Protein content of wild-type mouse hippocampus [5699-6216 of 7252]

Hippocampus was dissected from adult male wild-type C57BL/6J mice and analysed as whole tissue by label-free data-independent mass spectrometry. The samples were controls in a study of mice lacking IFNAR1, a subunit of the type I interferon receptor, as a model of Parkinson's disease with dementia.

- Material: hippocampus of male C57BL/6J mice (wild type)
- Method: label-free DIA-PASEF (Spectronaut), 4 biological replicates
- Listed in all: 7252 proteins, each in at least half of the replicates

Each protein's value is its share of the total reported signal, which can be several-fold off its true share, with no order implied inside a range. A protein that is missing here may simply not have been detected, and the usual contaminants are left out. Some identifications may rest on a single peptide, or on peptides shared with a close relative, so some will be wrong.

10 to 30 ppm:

| Gene | Description |
| --- | --- |
| Aars2 | Alanine--tRNA ligase, mitochondrial |
| Aasdhppt | L-aminoadipate-semialdehyde dehydrogenase-phosphopantetheinyl transferase |
| Aass | Alpha-aminoadipic semialdehyde synthase, mitochondrial |
| Abca2 | ATP-binding cassette sub-family A member 2 |
| Abhd5 | 1-acylglycerol-3-phosphate O-acyltransferase ABHD5 |
| Acss3 | Acyl-CoA synthetase short-chain family member 3, mitochondrial |
| Acvr1b | Activin receptor type-1B |
| Adam17 | Disintegrin and metalloproteinase domain-containing protein 17 |
| Adarb1 | Double-stranded RNA-specific editase 1 |
| Adck5 | Uncharacterized aarF domain-containing protein kinase 5 |
| Adh1 | Alcohol dehydrogenase 1 |
| Adnp | Activity-dependent neuroprotector homeobox protein |
| Aga | N(4)-(beta-N-acetylglucosaminyl)-L-asparaginase |
| Alg1 | Chitobiosyldiphosphodolichol beta-mannosyltransferase |
| Alg12 | Dol-P-Man:Man(7)GlcNAc(2)-PP-Dol alpha-1,6-mannosyltransferase |
| Amz2 | Archaemetzincin-2 |
| Anapc2 | Anaphase-promoting complex subunit 2 |
| Ankle2 | Ankyrin repeat and LEM domain-containing protein 2 |
| Ankrd17 | Ankyrin repeat domain-containing protein 17 |
| Ano8 | Anoctamin-8 |
| Arhgap17 | Rho GTPase-activating protein 17 |
| Arhgap31 | Rho GTPase-activating protein 31 |
| Arl10 | ADP-ribosylation factor-like protein 10 |
| Arl14ep | ARL14 effector protein |
| Armc9 | LisH domain-containing protein ARMC9 |
| Armh3 | Armadillo-like helical domain-containing protein 3 |
| Asb13 | Ankyrin repeat and SOCS box protein 13 |
| Ascc3 | Activating signal cointegrator 1 complex subunit 3 |
| Astn2 | Astrotactin-2 |
| Atf2 | Cyclic AMP-dependent transcription factor ATF-2 |
| Atg101 | Autophagy-related protein 101 |
| Atg12 | Ubiquitin-like protein ATG12 |
| Atg13 | Autophagy-related protein 13 |
| Atg4c | Cysteine protease ATG4C |
| Atp11a | Phospholipid-transporting ATPase IH |
| Atrn | Attractin |
| Atxn1l | Ataxin-1-like |
| Azi2 | 5-azacytidine-induced protein 2 |
| B9d2 | B9 domain-containing protein 2 |
| Bbs9 | Protein PTHB1 |
| Bccip | BRCA2 and CDKN1A-interacting protein |
| Bin2 | Bridging integrator 2 |
| Bloc1s3 | Biogenesis of lysosome-related organelles complex 1 subunit 3 |
| Bltp1 | Bridge-like lipid transfer protein family member 1 |
| Bltp2 | Bridge-like lipid transfer protein family member 2 |
| Brap | BRCA1-associated protein |
| Brd3 | Bromodomain-containing protein 3 |
| Brd7 | Bromodomain-containing protein 7 |
| Brinp2 | BMP/retinoic acid-inducible neural-specific protein 2 |
| Ca7 | Carbonic anhydrase 7 |
| Camsap1 | Isoform of A2AHC3, Calmodulin-regulated spectrin-associated protein 1 |
| Camta2 | Calmodulin-binding transcription activator 2 |
| Carmil3 | Capping protein, Arp2/3 and myosin-I linker protein 3 |
| Casp6 | Caspase-6 |
| Cblb | E3 ubiquitin-protein ligase CBL-B |
| Cbln4 | Cerebellin-4 |
| Ccdc91 | Coiled-coil domain-containing protein 91 |
| Ccdc92b | Coiled-coil domain-containing 92B |
| Ccdc97 | Coiled-coil domain-containing protein 97 |
| Ccnk | Cyclin-K |
| Ccnt1 | Cyclin-T1 |
| Ccnt2 | Cyclin-T2 |
| Ccnyl1 | Cyclin-Y-like protein 1 |
| Cd109 | CD109 antigen |
| Cdc123 | Translation initiation factor eIF2 assembly protein |
| Cdc42se2 | CDC42 small effector protein 2 |
| Cdh12 | Cadherin-12 |
| Cdk11b | Cyclin-dependent kinase 11B |
| Champ1 | Chromosome alignment-maintaining phosphoprotein 1 |
| Chchd1 | Small ribosomal subunit protein mS37 |
| Chpt1 | Isoform of Q8C025, Cholinephosphotransferase 1 |
| Chrm3 | Muscarinic acetylcholine receptor M3 |
| Clcc1 | Chloride channel CLIC-like protein 1 |
| Clcn2 | Chloride channel protein 2 |
| Cln6 | Isoform of Q3U466, Ceroid-lipofuscinosis, neuronal 6 |
| Clstn2 | Calsyntenin-2 |
| Cmtm6 | CKLF-like MARVEL transmembrane domain-containing protein 6 |
| Cnnm3 | Metal transporter CNNM3 |
| Cnst | Consortin |
| Cntnap5a | Contactin-associated protein like 5-1 |
| Cobll1 | Cordon-bleu protein-like 1 |
| Cog1 | Conserved oligomeric Golgi complex subunit 1 |
| Cog8 | Conserved oligomeric Golgi complex subunit 8 |
| Commd7 | COMM domain-containing protein 7 |
| Copz2 | Coatomer subunit zeta-2 |
| Coq10a | Isoform of E9Q3H6, Coenzyme Q10A |
| Cox15 | Heme A synthase COX15 |
| Cox4i2 | Cytochrome c oxidase subunit 4 isoform 2, mitochondrial |
| Cpd | Carboxypeptidase D |
| Cpeb4 | Cytoplasmic polyadenylation element-binding protein 4 |
| Cpne8 | Copine-8 |
| Cr1l | Complement component receptor 1-like protein |
| Cradd | Death domain-containing protein CRADD |
| Crocc2 | Ciliary rootlet coiled-coil protein 2 |
| Crot | Peroxisomal carnitine O-octanoyltransferase |
| Crppa | D-ribitol-5-phosphate cytidylyltransferase |
| Csl | Citrate synthase |
| Ctdp1 | RNA polymerase II subunit A C-terminal domain phosphatase |
| Ctr9 | RNA polymerase-associated protein CTR9 homolog |
| Ctss | Cathepsin S |
| Ctu2 | Cytoplasmic tRNA 2-thiolation protein 2 |
| Cwf19l1 | CWF19-like protein 1 |
| Dbndd1 | Dysbindin domain-containing protein 1 |
| Ddr1 | Epithelial discoidin domain-containing receptor 1 |
| Ddx18 | ATP-dependent RNA helicase DDX18 |
| Ddx25 | ATP-dependent RNA helicase DDX25 |
| Dennd4a | DENN/MADD domain-containing 4A |
| Dennd6b | Protein DENND6B |
| Depdc5 | GATOR1 complex protein DEPDC5 |
| Deptor | DEP domain-containing mTOR-interacting protein |
| Des | Desmin |
| Desi1 | Desumoylating isopeptidase 1 |
| Dgat1 | Diacylglycerol O-acyltransferase 1 |
| Dhrs11 | Dehydrogenase/reductase SDR family member 11 |
| Dhrs13 | Dehydrogenase/reductase SDR family member 13 |
| Dmap1 | DNA methyltransferase 1-associated protein 1 |
| Dnajb5 | DnaJ homolog subfamily B member 5 |
| Dnajc16 | DnaJ homolog subfamily C member 16 |
| Dnmt1 | DNA (cytosine-5)-methyltransferase 1 |
| Doc2b | Double C2-like domain-containing protein beta |
| Dock1 | Dedicator of cytokinesis protein 1 |
| Dock11 | Dedicator of cytokinesis protein 11 |
| Dohh | Deoxyhypusine hydroxylase |
| Dph7 | Diphthine methyltransferase |
| Dpy19l1 | Protein C-mannosyl-transferase DPY19L1 |
| Drap1 | Dr1-associated corepressor |
| Drp2 | Dystrophin-related protein 2 |
| Dync2i1 | Cytoplasmic dynein 2 intermediate chain 1 |
| Ebna1bp2 | Probable rRNA-processing protein EBP2 |
| Eepd1 | Endonuclease/exonuclease/phosphatase family domain-containing protein 1 |
| Egln1 | Egl nine homolog 1 |
| Elapor2 | Endosome/lysosome-associated apoptosis and autophagy regulator family member 2 |
| Enc1 | Ectoderm-neural cortex protein 1 |
| Enpp1 | Ectonucleotide pyrophosphatase/phosphodiesterase family member 1 |
| Entpd6 | Ectonucleoside triphosphate diphosphohydrolase 6 |
| Entrep2 | Protein ENTREP2 |
| Epg5 | Ectopic P granules protein 5 homolog |
| Ephb3 | Ephrin type-B receptor 3 |
| Eps8l1 | Epidermal growth factor receptor kinase substrate 8-like protein 1 |
| Erap1 | Endoplasmic reticulum aminopeptidase 1 |
| Ercc4 | DNA repair endonuclease XPF |
| Ergic2 | Endoplasmic reticulum-Golgi intermediate compartment protein 2 |
| Erich5 | Glutamate-rich protein 5 |
| Etnk1 | Ethanolamine kinase 1 |
| Etnppl | Ethanolamine-phosphate phospho-lyase |
| Exosc3 | Exosome complex component RRP40 |
| Exosc6 | Exosome complex component MTR3 |
| Fam117b | Protein FAM117B |
| Fam131a | Protein FAM131A |
| Fam135b | Protein FAM135B |
| Fam20b | Glycosaminoglycan xylosylkinase |
| Far1 | Fatty acyl-CoA reductase 1 |
| Fbln1 | Fibulin-1 |
| Fbxo42 | F-box only protein 42 |
| Fbxw5 | F-box/WD repeat-containing protein 5 |
| Fchsd2 | F-BAR and double SH3 domains protein 2 |
| Fer | Tyrosine-protein kinase Fer |
| Fetub | Fetuin-B |
| Fkbp15 | FK506-binding protein 15 |
| Flvcr1 | Choline/ethanolamine transporter FLVCR1 |
| Focad | Focadhesin |
| Frmd4a | FERM domain-containing protein 4A |
| Frmd5 | FERM domain-containing protein 5 |
| Fundc1 | FUN14 domain-containing protein 1 |
| Fuom | Fucose mutarotase |
| Gab2 | GRB2-associated-binding protein 2 |
| Galnt1 | Polypeptide N-acetylgalactosaminyltransferase 1 |
| Ganc | Isoform of Q8BVW0, Neutral alpha-glucosidase C |
| Garnl3 | GTPase-activating Rap/Ran-GAP domain-like protein 3 |
| Gatad2b | Transcriptional repressor p66-beta |
| Gbp3 | Guanylate-binding protein 3 |
| Gdap2 | Ganglioside-induced differentiation-associated protein 2 |
| Gemin4 | Gem (Nuclear organelle) associated protein 4 |
| Gigyf2 | GRB10-interacting GYF protein 2 |
| Gjc2 | Gap junction gamma-2 protein |
| Glmn | Glomulin |
| Gnpat | Dihydroxyacetone phosphate acyltransferase |
| Golga3 | Isoform of P55937, Golgin subfamily A member 3 |
| Golga4 | Golgin subfamily A member 4 |
| Golgb1 | Golgi autoantigen, golgin subfamily b, macrogolgin 1 |
| Gosr2 | Golgi SNAP receptor complex member 2 |
| Gpr89 | Golgi pH regulator |
| Greb1l | GREB1-like protein |
| Grik3 | Glutamate receptor ionotropic, kainate 3 |
| Gstm6 | Glutathione S-transferase Mu 6 |
| Gtf2f1 | General transcription factor IIF subunit 1 |
| Gtf3c1 | General transcription factor 3C polypeptide 1 |
| Gtpbp3 | 5-taurinomethyluridine-[tRNA] synthase subunit GTPB3, mitochondrial |
| H2-Q10 | H-2 class I histocompatibility antigen, Q10 alpha chain |
| Hacl1 | 2-hydroxyacyl-CoA lyase 1 |
| Heatr3 | HEAT repeat-containing protein 3 |
| Hectd1 | Isoform of Q69ZR2, E3 ubiquitin-protein ligase HECTD1 |
| Hecw1 | E3 ubiquitin-protein ligase HECW1 |
| Hhatl | Protein-cysteine N-palmitoyltransferase HHAT-like protein |
| Hmgcs2 | Hydroxymethylglutaryl-CoA synthase, mitochondrial |
| Hpf1 | Histone PARylation factor 1 |
| Hspa13 | Heat shock 70 kDa protein 13 |
| Htra1 | Serine protease HTRA1 |
| Iah1 | Isoamyl acetate-hydrolyzing esterase 1 homolog |
| Icmt | Protein-S-isoprenylcysteine O-methyltransferase |
| Ift122 | Intraflagellar transport protein 122 homolog |
| Ift81 | Intraflagellar transport protein 81 homolog |
| Iftap | Intraflagellar transport-associated protein |
| Igfbp5 | Insulin-like growth factor-binding protein 5 |
| Ikbkb | Inhibitor of nuclear factor kappa-B kinase subunit beta |
| Impdh1 | Inosine-5'-monophosphate dehydrogenase 1 |
| Inpp5b | Type II inositol 1,4,5-trisphosphate 5-phosphatase |
| Inpp5f | Phosphatidylinositide phosphatase SAC2 |
| Ints1 | Integrator complex subunit 1 |
| Ints7 | Integrator complex subunit 7 |
| Ipo13 | Importin-13 |
| Irs2 | Insulin receptor substrate 2 |
| Itfg2 | KICSTOR complex protein ITFG2 |
| Itih4 | Inter alpha-trypsin inhibitor, heavy chain 4 |
| Ivns1abp | Influenza virus NS1A-binding protein homolog |
| Jup | Junction plakoglobin |
| Kazn | Kazrin |
| Kcnh1 | Voltage-gated delayed rectifier potassium channel KCNH1 |
| Kcnj9 | G protein-activated inward rectifier potassium channel 3 |
| Kctd1 | Isoform of Q5M956, BTB/POZ domain-containing protein KCTD1 |
| Kctd8 | BTB/POZ domain-containing protein KCTD8 |
| Kdm3b | Lysine-specific demethylase 3B |
| Kif21b | Kinesin-like protein KIF21B |
| Kirrel3 | Kin of IRRE-like protein 3 |
| Klc4 | Kinesin light chain 4 |
| Klhl26 | Kelch-like protein 26 |
| Kptn | KICSTOR complex protein kaptin |
| Lama4 | Laminin subunit alpha-4 |
| Lbr | Delta(14)-sterol reductase LBR |
| Lemd2 | LEM domain-containing protein 2 |
| Lgi4 | Leucine-rich repeat LGI family member 4 |
| Lhfpl4 | LHFPL tetraspan subfamily member 4 protein |
| Lipt2 | Octanoyl-[acyl-carrier-protein]:protein N-octanoyltransferase LIPT2, mitochondrial |
| Lmtk2 | Serine/threonine-protein kinase LMTK2 |
| Lonp2 | Lon protease homolog 2, peroxisomal |
| Lpcat2 | Lysophosphatidylcholine acyltransferase 2 |
| Lrch2 | Leucine-rich repeat and calponin homology domain-containing protein 2 |
| Lrp11 | Low-density lipoprotein receptor-related protein 11 |
| Lrrc49 | Leucine-rich repeat-containing protein 49 |
| Ltn1 | E3 ubiquitin-protein ligase listerin |
| Ly6c1 | Lymphocyte antigen 6C1 |
| Lyar | Cell growth-regulating nucleolar protein |
| Maged2 | Maged2 protein |
| Man2a2 | Alpha-mannosidase 2x |
| Maneal | Glycoprotein endo-alpha-1,2-mannosidase-like protein |
| Map3k13 | Mitogen-activated protein kinase kinase kinase 13 |
| Map4k2 | Mitogen-activated protein kinase kinase kinase kinase 2 |
| Map4k5 | Mitogen-activated protein kinase kinase kinase kinase 5 |
| Mapda | N6-Methyl-AMP deaminase |
| Mapk7 | Mitogen-activated protein kinase 7 |
| Mapk8ip2 | C-Jun-amino-terminal kinase-interacting protein 2 |
| Mblac1 | Metallo-beta-lactamase domain-containing protein 1 |
| Mcf2l | Isoform of Q64096, Guanine nucleotide exchange factor DBS |
| Mdk | Midkine |
| Mest | Mesoderm-specific transcript protein |
| Mettl16 | RNA N(6)-adenosine-methyltransferase METTL16 |
| Mettl3 | N(6)-adenosine-methyltransferase catalytic subunit METTL3 |
| Mfap3l | Microfibrillar-associated protein 3-like |
| Mios | GATOR2 complex protein MIOS |
| Mlip | Muscular LMNA-interacting protein |
| Mlkl | Mixed lineage kinase domain-like protein |
| Mon1a | Vacuolar fusion protein MON1 homolog A |
| Morf4l1 | Mortality factor 4-like protein 1 |
| Mpp7 | MAGUK p55 subfamily member 7 |
| Mrfap1 | MORF4 family-associated protein 1 |
| Mrpl10 | Large ribosomal subunit protein uL10m |
| Mrpl13 | Large ribosomal subunit protein uL13m |
| Mrpl14 | Large ribosomal subunit protein uL14m |
| Mrpl33 | Large ribosomal subunit protein bL33m |
| Mrpl46 | Large ribosomal subunit protein mL46 |
| Mrpl49 | Large ribosomal subunit protein mL49 |
| Mrps33 | Small ribosomal subunit protein mS33 |
| Mrs2 | Magnesium transporter MRS2 homolog, mitochondrial |
| Mtap | S-methyl-5'-thioadenosine phosphorylase |
| Mtcl2 | Microtubule cross-linking factor 2 |
| Mterf2 | Transcription termination factor 2, mitochondrial |
| Mtg1 | Mitochondrial ribosome-associated GTPase 1 |
| Mtrfr | Mitochondrial translation release factor in rescue |
| Mycbp | c-Myc-binding protein |
| Myl12a | Isoform of Q3THE2, MCG5400 |
| Mylk | Myosin light chain kinase, smooth muscle |
| Myo1b | Unconventional myosin-Ib |
| Myo1c | Unconventional myosin-Ic |
| Nacad | NAC-alpha domain-containing protein 1 |
| Nat10 | RNA cytidine acetyltransferase |
| Ncor1 | Isoform of Q60974, Nuclear receptor co-repressor 1, isoform CRA_a |
| Ndfip1 | NEDD4 family-interacting protein 1 |
| Nectin2 | Nectin-2 |
| Nelfa | Negative elongation factor A |
| Neto2 | Neuropilin and tolloid-like protein 2 |
| Ngly1 | Peptide-N(4)-(N-acetyl-beta-glucosaminyl)asparagine amidase |
| Nhp2 | H/ACA ribonucleoprotein complex subunit 2 |
| Nip7 | 60S ribosome subunit biogenesis protein NIP7 homolog |
| Nmbr | Neuromedin-B receptor |
| Nop16 | Nucleolar protein 16 |
| Nosip | Nitric oxide synthase-interacting protein |
| Npepl1 | Probable aminopeptidase NPEPL1 |
| Npr2 | Atrial natriuretic peptide receptor 2 |
| Npy1r | Neuropeptide Y receptor type 1 |
| Nr3c1 | Glucocorticoid receptor |
| Nsun2 | RNA cytosine C(5)-methyltransferase NSUN2 |
| Nt5c3b | 7-methylguanosine phosphate-specific 5'-nucleotidase |
| Nt5e | 5'-nucleotidase |
| Nudt12 | NAD-capped RNA hydrolase NUDT12 |
| Nup160 | Nuclear pore complex protein Nup160 |
| Orm1 | Alpha-1-acid glycoprotein 1 |
| Os9 | Protein OS-9 |
| Osbpl10 | Oxysterol-binding protein-related protein 10 |
| P4ha1 | Prolyl 4-hydroxylase subunit alpha-1 |
| Pag1 | Phosphoprotein associated with glycosphingolipid-enriched microdomains 1 |
| Pcbp4 | Poly(rC)-binding protein 4 |
| Pcdha12 | Protocadherin alpha 12 |
| Pcmtd2 | Protein-L-isoaspartate O-methyltransferase domain-containing protein 2 |
| Pde11a | Dual 3',5'-cyclic-AMP and -GMP phosphodiesterase 11A |
| Pdf | Peptide deformylase, mitochondrial |
| Pggt1b | Geranylgeranyl transferase type-1 subunit beta |
| Phactr4 | Phosphatase and actin regulator 4 |
| Phf3 | PHD finger protein 3 |
| Phip | PH-interacting protein |
| Phldb1 | Pleckstrin homology-like domain family B member 1 |
| Phyh | Phytanoyl-CoA dioxygenase, peroxisomal |
| Pi4kb | Phosphatidylinositol 4-kinase beta |
| Pik3cb | Phosphatidylinositol 4,5-bisphosphate 3-kinase catalytic subunit beta isoform |
| Pip5k1b | Phosphatidylinositol 4-phosphate 5-kinase type-1 beta |
| Pja1 | E3 ubiquitin-protein ligase Praja-1 |
| Pja2 | E3 ubiquitin-protein ligase Praja-2 |
| Pkn1 | Serine/threonine-protein kinase N1 |
| Pld1 | Phospholipase D1 |
| Plek | Pleckstrin |
| Plekha2 | Pleckstrin homology domain-containing family A member 2 |
| Plekhm2 | Pleckstrin homology domain-containing family M member 2 |
| Plg | Plasminogen |
| Plxdc2 | Plexin domain-containing protein 2 |
| Pnkp | Bifunctional polynucleotide phosphatase/kinase |
| Pofut2 | GDP-fucose protein O-fucosyltransferase 2 |
| Pogz | Pogo transposable element with ZNF domain |
| Poldip3 | Polymerase delta-interacting protein 3 |
| Polr1c | DNA-directed RNA polymerases I and III subunit RPAC1 |
| Polr2g | DNA-directed RNA polymerase II subunit RPB7 |
| Polr2i | DNA-directed RNA polymerase II subunit RPB9 |
| Ppbp | Chemokine (C-X-C motif) ligand 7, isoform CRA_b |
| Ppil2 | RING-type E3 ubiquitin-protein ligase PPIL2 |
| Ppip5k2 | Inositol hexakisphosphate and diphosphoinositol-pentakisphosphate kinase 2 |
| Ppp1r12b | Protein phosphatase 1 regulatory subunit 12B |
| Ppp1r37 | Protein phosphatase 1 regulatory subunit 37 |
| Ppp1r3g | Protein phosphatase 1 regulatory subunit 3G |
| Ppp4r2 | Serine/threonine-protein phosphatase 4 regulatory subunit 2 |
| Prcc | Papillary Renal Cell carcinoma (Translocation-associated) |
| Prelp | Prolargin |
| Prickle1 | Prickle-like protein 1 |
| Prkab1 | 5'-AMP-activated protein kinase subunit beta-1 |
| Prmt3 | Protein arginine N-methyltransferase 3 |
| Prp4k | Serine/threonine-protein kinase PRP4 homolog |
| Psme3ip1 | PSME3-interacting protein |
| Psmg2 | Proteasome assembly chaperone 2 |
| Ptgs1 | Prostaglandin G/H synthase 1 |
| Ptpdc1 | Protein tyrosine phosphatase domain-containing protein 1 |
| Ptprk | Receptor-type tyrosine-protein phosphatase kappa |
| Ptprm | Receptor-type tyrosine-protein phosphatase mu |
| Pus1 | Pseudouridylate synthase 1 homolog |
| Pwp1 | Periodic tryptophan protein 1 homolog |
| Pycard | Apoptosis-associated speck-like protein containing a CARD |
| Q8C5K5 | Uncharacterized protein CXorf38 homolog |
| Q922M7 | Ashwin |
| Qrich1 | Transcriptional regulator QRICH1 |
| Qtrt1 | Queuine tRNA-ribosyltransferase catalytic subunit 1 |
| R3hdm2 | R3H domain-containing protein 2 |
| Rabep2 | Rab GTPase-binding effector protein 2 |
| Ranbp9 | Ran-binding protein 9 |
| Rasip1 | Ras-interacting protein 1 |
| Rbm12b2 | RNA-binding protein 12B-B |
| Rbm15 | RNA-binding protein 15 |
| Rbm26 | RNA-binding protein 26 |
| Rbms1 | RNA-binding motif, single-stranded-interacting protein 1 |
| Rc3h1 | Roquin-1 |
| Rcan3 | Calcipressin-3 |
| Rchy1 | RING finger and CHY zinc finger domain-containing protein 1 |
| Reln | Reelin |
| Rfc3 | Replication factor C subunit 3 |
| Rgs3 | Regulator of G-protein signaling 3 |
| Rgs9 | Regulator of G-protein signaling 9 |
| Rhobtb2 | Rho-related BTB domain-containing protein 2 |
| Rictor | Rapamycin-insensitive companion of mTOR |
| Ring1 | E3 ubiquitin-protein ligase RING1 |
| Rnf13 | E3 ubiquitin-protein ligase RNF13 |
| Rnf170 | E3 ubiquitin-protein ligase RNF170 |
| Rnf20 | E3 ubiquitin-protein ligase BRE1A |
| Rnft2 | RING finger and transmembrane domain-containing protein 2 |
| Rpa3 | Replication protein A 14 kDa subunit |
| Rpap3 | RNA polymerase II-associated protein 3 |
| Rpp14 | Isoform of Q9CQH8, Ribonuclease P 14 subunit (Human) |
| Rps6ka1 | Ribosomal protein S6 kinase alpha-1 |
| Rtp2 | Receptor-transporting protein 2 |
| Rufy1 | RUN and FYVE domain-containing protein 1 |
| Rxrb | Retinoic acid receptor RXR-beta |
| Ryr1 | Ryanodine receptor 1 |
| S1pr5 | Sphingosine 1-phosphate receptor 5 |
| Saraf | Store-operated calcium entry-associated regulatory factor |
| Sbno1 | Isoform of Q689Z5, Protein strawberry notch homolog 1 |
| Scin | Scinderin |
| Sema6b | Semaphorin-6B |
| Serpina6 | Corticosteroid-binding globulin |
| Serping1 | Plasma protease C1 inhibitor |
| Sfxn4 | Sideroflexin-4 |
| Sh3pxd2a | SH3 and PX domain-containing protein 2A |
| Shf | Isoform of Q8CG80, SH2 domain-containing adapter protein F |
| Slain1 | SLAIN motif-containing protein 1 |
| Slc12a4 | Solute carrier family 12 member 4 |
| Slc16a3 | Monocarboxylate transporter 4 |
| Slc25a24 | Mitochondrial adenyl nucleotide antiporter SLC25A24 |
| Slc29a1 | Equilibrative nucleoside transporter 1 |
| Slc29a2 | Equilibrative nucleoside transporter 2 |
| Slc5a6 | Sodium-dependent multivitamin transporter |
| Slco3a1 | Solute carrier organic anion transporter family member 3A1 |
| Slit2 | Slit homolog 2 protein |
| Slitrk2 | SLIT and NTRK-like protein 2 |
| Slitrk4 | SLIT and NTRK-like protein 4 |
| Smad2 | Mothers against decapentaplegic homolog 2 |
| Smap | Small acidic protein |
| Smarca4 | Isoform of Q3TKT4, Transcription activator BRG1 |
| Smarcal1 | SWI/SNF-related matrix-associated actin-dependent regulator of chromatin subfamily A-like protein 1 |
| Smg5 | Nonsense-mediated mRNA decay factor SMG5 |
| Smim1 | Small integral membrane protein 1 |
| Smpd4 | Sphingomyelin phosphodiesterase 4 |
| Smyd3 | Histone-lysine N-methyltransferase SMYD3 |
| Snn | Stannin |
| Sntb1 | Beta-1-syntrophin |
| Sod3 | Extracellular superoxide dismutase [Cu-Zn] |
| Spast | Spastin |
| Spats2l | SPATS2-like protein |
| Speg | Isoform of Q62407, Striated muscle-specific serine/threonine-protein kinase |
| Srek1 | Splicing regulatory glutamine/lysine-rich protein 1 |
| Ss18l1 | Calcium-responsive transactivator |
| Ssbp3 | Single-stranded DNA-binding protein 3 |
| Ssh3 | Protein phosphatase Slingshot homolog 3 |
| St8sia3 | Alpha-N-acetylneuraminate alpha-2,8-sialyltransferase ST8SIA3 |
| Stat3 | Signal transducer and activator of transcription 3 |
| Stau2 | Double-stranded RNA-binding protein Staufen homolog 2 |
| Stk16 | Serine/threonine-protein kinase 16 |
| Stmn4 | Stathmin-4 |
| Strip2 | Striatin-interacting proteins 2 |
| Sts | Steryl-sulfatase |
| Sugp1 | SURP and G-patch domain-containing protein 1 |
| Sun1 | SUN domain-containing protein 1 |
| Syf2 | Pre-mRNA-splicing factor SYF2 |
| Syt10 | Synaptotagmin-10 |
| Tab1 | TGF-beta-activated kinase 1 and MAP3K7-binding protein 1 |
| Tac1 | Protachykinin-1 |
| Tacc2 | Isoform of Q9JJG0, Transforming acidic coiled-coil-containing protein 2 |
| Tax1bp3 | Tax1-binding protein 3 |
| Tbl1xr1 | F-box-like/WD repeat-containing protein TBL1XR1 |
| TCAIM | T-cell activation inhibitor, mitochondrial |
| Tdp2 | Tyrosyl-DNA phosphodiesterase 2 |
| Tdrd3 | Tudor domain-containing protein 3 |
| Tdrp | Testis development-related protein |
| Tenm1 | Teneurin-1 |
| Tex10 | Testis-expressed protein 10 |
| Tex2 | Testis-expressed protein 2 |
| Tfip11 | Tuftelin-interacting protein 11 |
| Tgfb1i1 | Transforming growth factor beta-1-induced transcript 1 protein |
| Thoc5 | THO complex subunit 5 homolog |
| Thrsp | Thyroid hormone-inducible hepatic protein |
| Tiam2 | Rho guanine nucleotide exchange factor TIAM2 |
| Timm21 | Mitochondrial import inner membrane translocase subunit Tim21 |
| Tlk2 | Isoform of O55047, Serine/threonine-protein kinase tousled-like 2 |
| Tmcc2 | Transmembrane and coiled-coil domains protein 2 |
| Tmed8 | Protein TMED8 |
| Tmeff2 | Tomoregulin-2 |
| Tmem106b | Transmembrane protein 106B |
| Tmem132a | Transmembrane protein 132A |
| Tmem132e | Transmembrane protein 132E |
| Tmem135 | Transmembrane protein 135 |
| Tmem237 | Transmembrane protein 237 |
| Tmem259 | Membralin |
| Tmem62 | Transmembrane protein 62 |
| Tmem9 | Proton-transporting V-type ATPase complex assembly regulator TMEM9 |
| Tom1l1 | TOM1-like protein 1 |
| Top3b | DNA topoisomerase 3-beta-1 |
| Trappc12 | Trafficking protein particle complex subunit 12 |
| Trrap | Isoform of Q80YV3, Transformation/transcription domain-associated protein |
| Tsc22d4 | Isoform of Q9EQN3, TSC22 domain family protein 4 |
| Tspan33 | Tetraspanin-33 |
| Tspyl4 | Testis-specific Y-encoded-like protein 4 |
| Tssc4 | U5 small nuclear ribonucleoprotein TSSC4 |
| Ttc27 | Tetratricopeptide repeat protein 27 |
| Ttc3 | Isoform of O88196, E3 ubiquitin-protein ligase TTC3 |
| Ttc38 | Tetratricopeptide repeat protein 38 |
| Tubgcp4 | Gamma-tubulin complex component 4 |
| Ubac2 | Ubiquitin-associated domain-containing protein 2 |
| Ubr3 | E3 ubiquitin-protein ligase UBR3 |
| Uck2 | Uridine-cytidine kinase 2 |
| Uhrf1bp1 | UHRF1 (ICBP90)-binding protein 1 |
| Ulk3 | Serine/threonine-protein kinase ULK3 |
| Unc5a | Netrin receptor UNC5A |
| Upf3b | UPF3 regulator of nonsense transcripts homolog B (yeast) |
| Uqcc3 | Ubiquinol-cytochrome-c reductase complex assembly factor 3 |
| Usp19 | Ubiquitin carboxyl-terminal hydrolase 19 |
| Usp20 | Ubiquitin carboxyl-terminal hydrolase 20 |
| Vav3 | Guanine nucleotide exchange factor VAV3 |
| Vcpkmt | Protein N-lysine methyltransferase METTL21D |
| Vps13d | Vacuolar protein sorting 13D |
| Wdr11 | WD repeat-containing protein 11 |
| Wdr17 | WD repeat domain 17 |
| Wwc2 | Protein WWC2 |
| Xkr7 | XK-related protein 7 |
| Xpot | Isoform of Q9CRT8, Exportin-T |
| Xpr1 | Solute carrier family 53 member 1 |
| Xrcc5 | X-ray repair cross-complementing protein 5 |
| Zc3h11a | Zinc finger CCCH domain-containing protein 11A |
| Zc3h14 | Zinc finger CCCH domain-containing protein 14 |
| Zfyve19 | Abscission/NoCut checkpoint regulator |
| Zfyve27 | Protrudin |
| Zmynd11 | Zinc finger MYND domain-containing protein 11 |
| Zmynd8 | Isoform of A2A484, Zinc finger, MYND-type-containing 8 |
| Znf22 | Zinc finger protein 22 |
| Zng1 | Zinc-regulated GTPase metalloprotein activator 1 |
| Zwint | Outer kinetochore KNL1 complex subunit ZWINT |
| Zzef1 | Isoform of Q5SSH7, Zinc finger ZZ-type and EF-hand domain-containing protein 1 |